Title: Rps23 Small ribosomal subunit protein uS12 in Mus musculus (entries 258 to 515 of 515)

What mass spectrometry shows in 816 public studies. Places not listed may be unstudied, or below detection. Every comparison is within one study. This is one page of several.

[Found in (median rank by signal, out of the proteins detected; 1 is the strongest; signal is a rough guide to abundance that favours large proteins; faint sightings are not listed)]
brain endothelial cells | rank 1000 of 4300 (5 studies, 100 to 2200)
neural retina | rank 1300 of 6200 (2 studies, 780 to 1800)
germinal vesicle oocytes | rank 990 of 3800 (2 studies, 770 to 1200)
monocytic MDSCs | rank 700 of 1900 (1 study)
hypothalamus | rank 1300 of 6200 (6 studies, 840 to 3600)
urine | rank 720 of 2000 (1 study)
kidney cortex | rank 690 of 1800 (1 study)
muscle satellite cells | rank 850 of 2700 (1 study)
lymph node T cells | rank 1400 of 7000 (1 study)
naive CD4+ T cells | rank 980 of 3500 (2 studies, 240 to 1700)
pulmonary artery smooth muscle cells | rank 790 of 2200 (1 study)
round spermatids | rank 1300 of 6100 (2 studies, 1200 to 1400)
kidney (Mus musculus with Mouse kidney parvovirus) | rank 780 of 2100 (1 study)
forearm bone | rank 1400 of 6400 (1 study)
cardiomyocytes | rank 730 of 1800 (3 studies, 630 to 1000)
cochlea | rank 670 of 1500 (1 study)
spinal cord | rank 1000 of 3300 (5 studies, 260 to 1600)
hippocampus | rank 1200 of 4200 (37 studies, middle half 930 to 1800)
colon tuft cells | rank 520 of 830 (1 study)
spleen T cells | rank 1000 of 3300 (1 study)
subcutaneous adipose tissue | rank 1400 of 6200 (2 studies, 1100 to 1800)
abscess interface (Mus musculus with Staphylococcus aureus) | rank 850 of 2200 (1 study)
cortical cultures | rank 1200 of 4200 (1 study)
cortical cultures (Mus musculus with Human alphaherpesvirus 1) | rank 1200 of 4100 (1 study)
bone marrow neutrophils | rank 1200 of 4000 (3 studies, 930 to 1300)
metaphase II oocytes | rank 750 of 1600 (1 study)
brain | rank 1400 of 5300 (39 studies, middle half 920 to 2100)
triceps brachii muscle | rank 840 of 2000 (1 study)
pancreatic epithelial cells | rank 1400 of 5400 (1 study)
lens fiber cells | rank 920 of 2300 (1 study)
dentate gyrus | rank 1200 of 3800 (2 studies, 1100 to 1300)
medial prefrontal cortex | rank 960 of 2400 (1 study)
cortex | rank 990 of 2500 (3 studies, 840 to 1100)
induced regulatory T cells | rank 1200 of 3800 (1 study)
femur | rank 1600 of 6200 (1 study)
NCU10K cells | rank 1200 of 3600 (1 study)
forebrain | rank 1400 of 4700 (2 studies, 1200 to 1600)
suprachiasmatic nucleus | rank 800 of 1500 (1 study)
kidney glomerulus | rank 1900 of 8800 (1 study)
cerebral cortex | rank 1400 of 4500 (15 studies, middle half 930 to 2100)
visceral adipose tissue | rank 1700 of 6300 (2 studies, 1300 to 2000)
synovial fluid cells | rank 1200 of 3100 (1 study)
kidney abscess (Mus musculus with Staphylococcus aureus) | rank 980 of 2100 (1 study)
aorta | rank 1400 of 4000 (4 studies, 900 to 2000)
saliva | rank 1100 of 2700 (1 study)
cortico-hippocampal neurons | rank 1300 of 3800 (1 study)
sciatic nerve | rank 1600 of 5500 (6 studies, 360 to 2200)
type II pneumocytes | rank 910 of 1600 (1 study)
cerebrospinal fluid | rank 1200 of 2800 (1 study)
1-cell embryo | rank 1100 of 2500 (1 study)
spinal cord neural stem cells | rank 1800 of 5400 (1 study)
striatum | rank 1800 of 5200 (8 studies, middle half 850 to 2200)
flexor digitorum brevis muscle | rank 1000 of 1700 (1 study)
cultured hippocampal neurons | rank 1700 of 4400 (1 study)
ventral tegmental area | rank 1400 of 3200 (1 study)
superior mesenteric artery | rank 1300 of 2400 (1 study)
nucleus accumbens | rank 1600 of 3500 (2 studies, 810 to 2400)
lung neutrophils | rank 1700 of 4000 (2 studies, 1600 to 1800)
alveolar type 2 cells | rank 1700 of 3700 (1 study)
spinal cord stem cell cultures | rank 1900 of 4900 (1 study)
prefrontal cortex | rank 2100 of 5600 (4 studies, 860 to 2200)
hepatoma cells | rank 2600 of 8600 (1 study)
dorsal root ganglion macrophages | rank 1200 of 1900 (1 study)
TtT/GF cells | rank 1300 of 2000 (1 study)
2-cell embryo | rank 1400 of 2200 (1 study)
heart infarct border zone | rank 1600 of 2900 (1 study)
peripheral nerve | rank 1600 of 2900 (1 study)
rectus femoris muscle | rank 1600 of 2700 (1 study)
full-grown oocytes | rank 1700 of 3200 (2 studies, 1000 to 2400)
sperm | rank 2100 of 4600 (2 studies, 1600 to 2600)
neocortex | rank 2400 of 5100 (1 study)
liver sinusoidal endothelial cells | rank 2700 of 6500 (1 study)
lung fibroblasts | rank 2900 of 7100 (1 study)
cortical GFP-negative cells | rank 2200 of 3900 (2 studies, 1500 to 2900)
thalamus | rank 3400 of 8800 (1 study)
diaphragm | rank 2900 of 6100 (1 study)
mixed forebrain culture | rank 2300 of 3300 (1 study)
E0771 cells | rank 3200 of 6000 (1 study)
mini-oocytes | rank 3400 of 6000 (1 study)

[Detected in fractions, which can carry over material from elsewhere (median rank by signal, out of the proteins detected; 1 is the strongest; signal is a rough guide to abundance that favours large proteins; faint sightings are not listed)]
forebrain, ribosome-enriched fraction | rank 13 of 400 (1 study)
pluripotent stem cells, chromatin | rank 68 of 5600 (1 study)
embryonic stem cells, mitotic chromosomes | rank 58 of 3100 (1 study)
frontal cortex, synaptosomes | rank 65 of 3000 (1 study)
GT1-7 cells, light organelle pellet | rank 71 of 3500 (1 study)
cortical neurons, membranes | rank 53 of 1900 (1 study)
pancreas, peptide fraction (molecular weight cut-off filtrate) | rank 34 of 510 (1 study)
heart, decellularized extracellular matrix | rank 81 of 2600 (1 study)
GT1-7 cells, mitochondria | rank 94 of 3400 (1 study)
macrophages, ribosomes | rank 73 of 1400 (1 study)
cancer-associated fibroblasts, culture medium | rank 120 of 3400 (1 study)
B16-F10 cells, protein aggregates | rank 73 of 1400 (1 study)
neocortex, polysomes | rank 88 of 2000 (1 study)
C2C12 cells, cytoplasm | rank 170 of 6900 (1 study)
embryonic tissues, ribosomes | rank 50 of 570 (1 study)
MC3T3-E1 cells, matrix vesicles | rank 86 of 1600 (1 study)
neocortex, 80S ribosomes | rank 110 of 2200 (1 study)
cortical neuron soma, soma | rank 180 of 5800 (1 study)
embryonic stem cells, ribosome-associated proteins | rank 70 of 730 (1 study)
J774 macrophages, light membranes | rank 150 of 3100 (1 study)
Engelbreth-Holm-Swarm sarcoma, extracellular matrix | rank 110 of 1600 (1 study)
induced regulatory T cells, cell surface | rank 140 of 2400 (1 study)
embryonic stem cells, nucleus | rank 220 of 5400 (2 studies, 190 to 240)
small intestinal epithelial cells, cytosol | rank 220 of 4900 (1 study)
mesothelial cells, cytosol | rank 210 of 4200 (1 study)
cytotoxic T cells, culture medium | rank 100 of 1000 (1 study)
stem cells, chromatin | rank 210 of 4300 (1 study)
bone marrow, cytoplasm | rank 280 of 7300 (1 study)
hepatic stellate cells, cytosol | rank 180 of 3100 (1 study)
brain microvessels, microvascular fragments | rank 320 of 9100 (1 study)
liver, nuclear extract | rank 270 of 6500 (1 study)
kidney, ribosomes | rank 62 of 310 (1 study)
liver, ribosomes | rank 62 of 280 (1 study)
thymus, ribosomes | rank 57 of 230 (1 study)
pachytene/diplotene/diakinesis spermatocytes, chromatin | rank 180 of 2000 (1 study)
leptotene/zygotene spermatocytes, chromatin | rank 170 of 1700 (1 study)
embryonic stem cells, ribosome pellet | rank 110 of 730 (1 study)
inferior colliculus, synaptosome-enriched P2 fraction | rank 290 of 4700 (1 study)
Neuro-2a cells, soluble fraction | rank 160 of 1300 (1 study)
cerebral cortex, cytosol | rank 430 of 8200 (1 study)
mesothelial cells, membranes | rank 410 of 6000 (1 study)
brown adipocytes, mitochondria | rank 320 of 3200 (1 study)
embryonic stem cells, cytosol | rank 320 of 3300 (1 study)
embryonic stem cells, acid-extracted histones | rank 200 of 1200 (1 study)
prostate dorsolateral lobe, extracellular matrix | rank 200 of 1200 (1 study)
pancreas, extracellular matrix-enriched fraction | rank 200 of 1200 (1 study)
brain, pericentric heterochromatin | rank 320 of 2800 (1 study)
cytotoxic T cells, extracellular vesicles | rank 240 of 1500 (1 study)
RAW264.7 cells, exosomes | rank 170 of 790 (1 study)
C2C12 cells, nucleus | rank 480 of 5800 (1 study)
heart, membranes | rank 330 of 2700 (1 study)
embryonic stem cells, chromatin | rank 380 of 3500 (4 studies, 100 to 1300)
hippocampus, cytosol | rank 590 of 7800 (1 study)
small intestinal epithelial cells, membranes | rank 540 of 6400 (1 study)
kidney, nuclear extract | rank 580 of 7200 (1 study)
brain, nucleus | rank 380 of 3100 (1 study)
lung, nuclear extract | rank 590 of 7400 (1 study)
liver, membranes | rank 410 of 3500 (1 study)
brain and spinal cord, myelin | rank 520 of 4400 (1 study)
C2C12 myotubes, culture medium | rank 280 of 1200 (1 study)
retina photoreceptor segments, photoreceptor segments | rank 450 of 3000 (1 study)
MH-S cells, extracellular vesicles | rank 530 of 4300 (1 study)
lung, soluble fraction | rank 370 of 1900 (1 study)
hepatocytes, culture medium | rank 320 of 1400 (1 study)
liver, mitochondria | rank 440 of 2500 (2 studies, 250 to 630)
liver, cytoplasm | rank 720 of 6600 (1 study)
liver, nucleus | rank 470 of 2800 (1 study)
B16-F10 cells, extracellular vesicles | rank 330 of 1300 (1 study)
embryonic fibroblasts, membranes | rank 590 of 3700 (1 study)
hepatic stellate cells, membranes | rank 600 of 3900 (1 study)
dental epithelium, nucleus | rank 430 of 2000 (1 study)
iKras PDAC cells, RNA-bound proteins (OOPS interface) | rank 460 of 2200 (1 study)
hippocampus, synaptosomes | rank 770 of 5600 (2 studies, 470 to 1100)
testis, 80S ribosomes | rank 380 of 1300 (1 study)
T-cell blasts, exosomes | rank 580 of 3100 (1 study)
heart left ventricle, soluble fraction | rank 650 of 3800 (1 study)
brain endothelial cells, extracellular vesicles | rank 740 of 4900 (1 study)
embryonic fibroblasts, cytoplasm | rank 480 of 2000 (1 study)
liver, pericentric heterochromatin | rank 500 of 2100 (1 study)
cultured cancer cell lines, extracellular vesicles | rank 410 of 1400 (1 study)
adipocytes, extracellular vesicles | rank 480 of 1800 (1 study)
iKras PDAC cells, OOPS organic phase | rank 590 of 2600 (1 study)
E0771 LM2 cells, plasma membrane | rank 720 of 3300 (1 study)
tail tendon, soluble fraction | rank 640 of 2600 (1 study)
embryonic fibroblasts, chromatin gradient fraction 2 | rank 560 of 1900 (1 study)
dermal microvascular endothelial cells, extracellular vesicles | rank 740 of 3300 (1 study)
cerebral cortex, synaptosomes | rank 1200 of 8100 (1 study)
liver, post-nuclear supernatant | rank 800 of 3800 (1 study)
lung, insoluble fraction | rank 580 of 2000 (1 study)
retina outer nuclear layer, outer nuclear layer | rank 740 of 3200 (1 study)
pancreas, soluble fraction | rank 880 of 4000 (1 study)
bone marrow neutrophils, neutrophil extracellular traps | rank 960 of 4600 (1 study)
embryonic stem cells, nuclear extract | rank 920 of 3800 (1 study)
skeletal muscle, soluble fraction | rank 830 of 3100 (1 study)
T-cell blasts, T-cell immunological synaptosomes | rank 880 of 3300 (1 study)
epiblast stem cells, chromatin | rank 1000 of 4000 (1 study)
astrocytes, culture medium | rank 1000 of 3400 (1 study)
retina, membranes | rank 1100 of 4200 (1 study)
bone marrow, membranes | rank 1800 of 8500 (1 study)
striatum, synaptosomes | rank 2000 of 7800 (1 study)
gonadal white adipocytes, culture medium | rank 2000 of 6900 (1 study)

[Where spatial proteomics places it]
ribosome | kidney, liver, tibialis anterior muscle

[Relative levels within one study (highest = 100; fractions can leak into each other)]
blastocyst 100, morula 41, metaphase II oocytes 13, germinal vesicle oocytes 13, down to 2-cell embryo 5
thymus 100, spleen 64, lung 30
blastocyst 100, morula 69, 8-cell embryo 47, late 1-cell embryo 34, down to late 2-cell embryo 21
liver 100, kidney 56, brain 36
bone marrow 100, spleen 91, liver 36, heart 31, down to small intestine 1
dorsal root ganglion 100, paw skin 63, dorsal spinal cord 19, sciatic nerve 16
fractions of neural stem cells: cytosol 100, whole 46, nucleus 18
fractions of 4T1 cells: 2800 g pellet 100, small extracellular vesicles 92, large extracellular vesicles 87, blebbisomes 18, down to motile vesicles 2

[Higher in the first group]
conditioned medium of lethally irradiated mouse 3T3-J2 fibroblast feeder cells; low-quality vs standard-quality feeder layer, medium at 6 h: 5x (n=3)
mouse oocytes and preimplantation embryos; 8-cell embryo vs 4-cell embryo: 2.1x (n=3)
aorta arch of adult male Ldlr-/- mice; high-fat diet vs normal chow diet: 1.6x (n=5)
aorta of Ldlr-deficient mice; high-fat diet vs regular chow diet, 3 months: 1.9x (n=4)
primary B cells from mouse lymph nodes, activated in culture; LPS + IL-4 stimulation vs naive: 2.5x (n=3)
CD19+ B cells sorted from lymph nodes of adult C57BL/6 mice; LPS and IL-4 (24 h) vs naive: 1.9x (n=3)
B cells purified from lymph nodes of adult C57BL/6 mice; anti-CD40 + IL-4 (40 h) vs naive: 2x (n=3)
B cells purified from lymph nodes of adult C57BL/6 mice; anti-IgM (40 h) vs naive: 2x (n=3)
B cells purified from lymph nodes of adult C57BL/6 mice; anti-IgM + anti-CD40 (40 h) vs naive: 2x (n=3)
B cells purified from lymph nodes of adult C57BL/6 mice; anti-IgM + anti-CD40 + IL-4 (40 h) vs naive: 2.1x (n=3)
B cells purified from lymph nodes of adult C57BL/6 mice; anti-IgM + IL-4 (40 h) vs naive: 2.1x (n=3)
blastocysts from C57BL/6J female x PWK/PhJ male mice, cultured in vitro from 8-cell embryos vs full-grown oocytes of C57BL/6J female mice; blastocyst vs full-grown oocyte: 3.1x (n=2)
flow-sorted bone marrow neutrophils of adult mice; Candida albicans infection (5 days) vs PBS injection: 2.7x (n=3)
cerebral cortex of 10-day-old mice; Pex2 knockout vs control: 1.9x (n=5)
cochleae of male BALB/c mice vs cochleae of adult male BALB/c mice; neonatal vs normal-hearing adult: 6.6x (n=3)
corpus callosum of mice; lysolecithin lesion at 7 dpi vs no injection: 1.8x (n=4)
ribosome-associated proteins enriched by RAPIDASH from mouse E14 embryonic stem cells vs ribosome-containing sucrose cushion pellet from mouse E14 embryonic stem cells; RAPIDASH eluate vs sucrose cushion pellet: 1.6x (n=3)
medium conditioned for 24 h by gonadal white adipose tissue adipocytes from high-fat-diet-fed mice; medium from Atg7 knockout adipocytes vs medium from wild type adipocytes, both on high-fat diet: 2.2x (n=4)
hearts of mice; AAV wild-type Rbm20 vs PBS, in wild-type mice: 1.3x (n=4)
hippocampus of 10-week-old male mice; CMTR1 conditional knockout (Emx1-Cre) vs wild type: 1.4x (n=4)
immortalized bone-marrow-derived macrophages from mice; transfected Kdo2-lipid A (1 ng/mL, 24 h) vs untreated: 1.7x (n=3)
immortalized bone-marrow-derived macrophages from mice; Pam3CSK4 priming then transfected Kdo2-lipid A vs untreated: 2.3x (n=3)
immortalized bone-marrow-derived macrophages from mice; Pam3CSK4 priming then transfected lipid IVa vs untreated: 1.7x (n=3)
immortalized mouse macrophages (wild type); LPS (6 h) vs untreated: 1.7x (n=3)
immortalized mouse macrophages with CRISPR MARCKS knockout; LPS (6 h) vs untreated, in MARCKS knockout cells: 1.6x (n=3)
immortalized mouse macrophages with CRISPR MARCKS knockout; LPS (24 h) vs untreated, in MARCKS knockout cells: 1.7x (n=3)
intestinal epithelial cells isolated from the colon of mice; wild-type Citrobacter rodentium infection vs uninfected: 1.5x (n=2)
mitochondria isolated from liver of adult C3H/HeJ mice; DEN-induced tumor vs saline-treated liver: 2.2x (n=8)
mitochondria isolated from liver of adult C3H/HeJ mice; DEN-induced tumor vs nontumor tissue of DEN-treated mice: 2.1x (n=9)
liver of LAP-tTA/tetO-MYC mice; MYC-driven hepatocellular carcinoma (MYC on) vs normal liver (MYC off): 1.6x (n=9)
liver of mice; HPRT1 DsiRNA lipid nanoparticles vs no lipid nanoparticles, LDLR knockout: 1.5x (n=3)
distant normal liver tissue of mice with hepatocellular carcinoma; HCC recurrence vs no recurrence: 1.6x (n=7)
cultured primary mouse mast cells; IgE and IL-4 vs untreated: 1.6x (n=4)
cultured primary mouse mast cells; IL-4 and IL-33 vs untreated: 1.5x (n=4)
cultured primary mouse mast cells; IgE, IL-4 and IL-33 vs untreated: 1.7x (n=4)
mouse oocytes and pre-implantation embryos, zona pellucida removed; morula vs 8-cell embryo: 5.2x (n=2)
naive CD4+ T cells purified from spleens of mice; 24 h activation with anti-CD3/CD28 vs resting, young mice: 2.1x (n=3)
mouse NIH-3T3 fibroblasts; valinomycin vs vehicle: 1.5x (n=3)
primary myoblasts isolated from mouse gastrocnemius muscle and expanded in culture; ERK inhibitor (24 h) vs DMSO: 1.5x (n=3)
sorted male germ cells from mouse testis; early diplotene vs late pachytene spermatocytes: 1.5x (n=3)

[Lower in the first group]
conditioned medium of lethally irradiated mouse 3T3-J2 fibroblast feeder cells; low-quality vs standard-quality feeder layer, medium at 16 h: 1.7x (n=3)
brain of C57BL/6J mice; 4 weeks vs 1 week of age: 2x (n=9)
chromatin purified by SPACE from 46C mouse embryonic stem cells; 2i + LIF medium vs serum + LIF medium: 1.6x (n=2)
neutrophils differentiated from mouse Hoxb8 cells for 4 days vs mouse Hoxb8 cell-derived progenitors, before differentiation; day 4 neutrophils vs day 0 progenitors, control cells: 2.4x (n=3)
mouse oocytes and preimplantation embryos; late 2-cell embryo vs late 1-cell embryo: 1.6x (n=3)
matrix vesicles isolated from extracellular matrix of MC3T3-E1 mouse osteoblast cultures; day 21 vs day 7 of osteogenic differentiation: 2.8x (n=3)
oocyte-like cells (mini-oocytes) induced in culture from mouse embryonic stem cells vs fully grown oocytes collected from ovaries of mice; 4F mini-oocytes (day 21) vs in vivo fully grown oocytes: 1.8x (n=3)
oocyte-like cells (mini-oocytes) induced in culture from mouse embryonic stem cells vs fully grown oocytes collected from ovaries of mice; 8F mini-oocytes (day 21) vs in vivo fully grown oocytes: 2.4x (n=3)
sciatic nerve of C57BL/6J mice; 14-week-old vs 4-week-old females: 1.7x (n=3)

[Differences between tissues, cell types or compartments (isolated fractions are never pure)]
extracellular vesicles from mouse 4T1 breast cancer cells; MoVes vs small EVs: 33x lower (n=3)
extracellular vesicles from mouse 4T1 breast cancer cells; MoVes vs large EVs: 40x lower (n=3)
Mus musculus; brain capillary fraction vs whole brain lysate: 1.7x higher (n=4)
Mus musculus synaptic membranes; cerebellum vs hippocampus, males: 2.4x higher (n=4)
Mus musculus; dentate gyrus granule cells vs CA pyramidal cells: 1.8x lower (n=2)
Mus musculus; dorsal spinal cord vs dorsal root ganglia: 5.2x lower (n=6)
Mus musculus; heart vs skeletal muscle: 1.7x lower (n=4)
Mus musculus; kidney vs brain: 1.5x higher (n=2)
Mus musculus nuclear extract; kidney vs liver, ZT4: 1.9x lower (n=3)
Mus musculus nuclear extract; kidney vs liver, ZT7: 3.9x lower (n=3)
Mus musculus; liver vs brain: 1.5x higher (n=2)
Mus musculus; liver vs brain: 2.8x higher (n=2)
Mus musculus; lung vs kidney: quantified only in lung (n=3)
Mus musculus nuclear extract; lung vs liver, ZT7: 6.4x lower (n=3)
mouse neural stem cells; nucleus vs whole cell input: 2.5x lower (n=4)
mouse neural stem cells; nucleus vs cytosol: 5.3x lower (n=4)
Mus musculus; pDC vs cDC2: 1.6x lower (n=4)
Mus musculus; outer nuclear layer vs photoreceptor segments, in control mice: 2.1x lower (n=6)
heart tissue of mice; right atrium vs right ventricle: 1.5x lower (n=3)
Mus musculus T-cell blasts; TIS vs parental cell lysate: 5.6x lower (n=3)